Escherichia coli wecE dTDP-4-amino-4,6-dideoxygalactose transaminase

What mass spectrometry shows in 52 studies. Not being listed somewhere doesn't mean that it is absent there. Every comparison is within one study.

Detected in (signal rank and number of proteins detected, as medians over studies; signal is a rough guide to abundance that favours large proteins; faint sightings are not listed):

- cultured cells (Escherichia coli with Escherichia virus T7)  #920 of 2700 (1 study)
- adhered cells  #670 of 1000 (1 study)
- cultured cells (Escherichia coli with Eggerthella lenta)  #790 of 1300 (1 study)
- cultured cells  #980 of 2000 (43 studies, middle half 800 to 1200)
- biofilm  #1100 of 2100 (2 studies)
- cultured cells (Escherichia coli with Piromyces finnis)  #1000 of 1600 (1 study)
- cultured cells (Escherichia coli with Escherichia phage hildybeyeler)  #1300 of 2400 (1 study)

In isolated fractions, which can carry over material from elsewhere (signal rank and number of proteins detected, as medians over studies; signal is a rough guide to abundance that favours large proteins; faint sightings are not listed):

- cultured cells, protein aggregates  #140 of 2400 (1 study)
- cultured cells, insoluble fraction  #300 of 1100 (1 study)

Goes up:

- Escherichia coli K-12 MG1655 cultures; 5x rnpA49 amplification vs rnpA49 parent, both at 30 C: 1.4-fold (n=2)
- Escherichia coli K-12 MG1655 cultures; 5x rnpA49 amplification vs rnpA49 parent, both at 40 C: 1.7-fold (n=2)

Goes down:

- Escherichia coli K-12 MG1655 cells grown in Gutnick minimal medium and nitrogen-starved for 24 h; hfq deletion vs wild type: 1.3-fold (n=3)
- soluble fraction of E. coli delta metC cells grown in minimal medium to stationary phase; Resc4 expression vs natural metC expression: 2.2-fold (n=3)

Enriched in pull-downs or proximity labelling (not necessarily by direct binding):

- probe-labelled proteins enriched from live Escherichia coli K12 ΔpdxJ cells; PL8 probe enrichment vs DMSO: 2.7-fold (n=3)
- probe-labelled proteins enriched from live Escherichia coli K12 ΔpdxJ cells; PL10 probe enrichment vs DMSO: 2.7-fold (n=3)
- probe-labelled proteins enriched from live Escherichia coli K12 ΔpdxJ cells; PL11 probe enrichment vs DMSO: 6.1-fold (n=3)